# Effect of the TDO2 inhibitor 680C91 on human MDA-MB-453 breast cancer cell metabolites in forced suspension culture, 48 h

Human MDA-MB-453 breast cancer cells were labelled with 13C-tryptophan and kept in forced suspension on poly-HEMA-coated plates, a condition in which they raise expression of the tryptophan-degrading enzyme TDO2. The cells were exposed for 48 hours either to 680C91, a selective TDO2 inhibitor, or to DMSO vehicle. Intracellular metabolites were profiled by reversed-phase LC-MS in positive ion mode.

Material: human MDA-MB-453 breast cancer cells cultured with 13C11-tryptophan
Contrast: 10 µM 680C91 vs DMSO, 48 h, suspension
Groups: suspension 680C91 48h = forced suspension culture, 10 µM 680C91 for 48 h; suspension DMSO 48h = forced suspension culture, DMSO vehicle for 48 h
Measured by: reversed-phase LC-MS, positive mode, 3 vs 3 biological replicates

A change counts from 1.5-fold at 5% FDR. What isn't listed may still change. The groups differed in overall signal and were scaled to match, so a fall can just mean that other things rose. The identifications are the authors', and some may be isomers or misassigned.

Of 79 compounds compared, none was higher and 2 lower in “suspension 680C91 48h” than in “suspension DMSO 48h”.

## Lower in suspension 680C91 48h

| molecule | fold change | same direction in | q |
| --- | --- | --- | --- |
| 5-Hydroxyindoleacetic acid | 8.8× | 3/3 | 0.04 |
| Kynurenine | 6.3× | 3/3 | 0.04 |

Kynurenine, the main product of TDO2-initiated tryptophan breakdown, drops 6.3-fold. This fits with blocking the enzyme. 5-Hydroxyindoleacetic acid, another tryptophan-derived indole, falls 8.8-fold.